**Saccharomyces cerevisiae BYE1, Transcription factor BYE1**

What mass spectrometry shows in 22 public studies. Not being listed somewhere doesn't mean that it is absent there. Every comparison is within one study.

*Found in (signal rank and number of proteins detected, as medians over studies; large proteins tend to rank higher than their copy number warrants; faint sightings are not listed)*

- cultured cells | no. 2500 of 4000 (16 studies, middle half 2000 to 2700)

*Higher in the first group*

- Saccharomyces cerevisiae chemostat cultures at dilution rate 0.2 per hour; nitrogen limitation (C/N 50) vs carbon limitation: 1.6-fold (n=2)

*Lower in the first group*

- chromatin fraction of alpha-factor G1-arrested Saccharomyces cerevisiae cells; Zeocin vs untreated, in wild-type cells: 1.7-fold (n=3)

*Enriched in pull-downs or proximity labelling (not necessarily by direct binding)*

- anti-GFP pull-downs from rapamycin-treated Saccharomyces cerevisiae cells; eGFP-Atg8 pull-down (wild-type Ede1) vs untagged control: 2.1-fold (n=4)
- anti-GFP pull-downs from rapamycin-treated Saccharomyces cerevisiae cells; eGFP-Atg8 pull-down (Ede1 AIM mutant) vs untagged control: 2.1-fold (n=4)

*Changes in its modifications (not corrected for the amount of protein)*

- S148 phosphorylation (P36106): Saccharomyces cerevisiae BY4741 cells; starvation vs exponential growth: quantified only in Exponential (n=2)
- S177 phosphorylation (P36106): Saccharomyces cerevisiae BY4741 cells; starvation vs exponential growth: quantified only in Exponential (n=2)
- S184 phosphorylation (P36106): Saccharomyces cerevisiae wild-type cells grown in synthetic dextrose complete medium; nitrogen starvation vs exponential growth, wild type: 1.6-fold higher (n=6)
- S216 phosphorylation (P36106): Saccharomyces cerevisiae cells grown in SD medium; 8 days of starvation vs exponential growth, both untreated: 4.7-fold higher (n=3)